Title: CN hydrolase domain-containing protein (A0A0D3AJG2), Brassica oleracea

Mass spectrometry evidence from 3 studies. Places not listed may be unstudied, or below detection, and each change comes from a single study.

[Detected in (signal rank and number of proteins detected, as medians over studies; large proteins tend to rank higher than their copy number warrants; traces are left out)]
leaf: rank 96 of 5200 (1 study)
seedling: rank 82 of 120 (1 study)

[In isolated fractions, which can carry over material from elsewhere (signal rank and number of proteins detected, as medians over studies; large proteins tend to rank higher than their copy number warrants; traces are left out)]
apoplast, extracellular vesicles: rank 69 of 890 (1 study)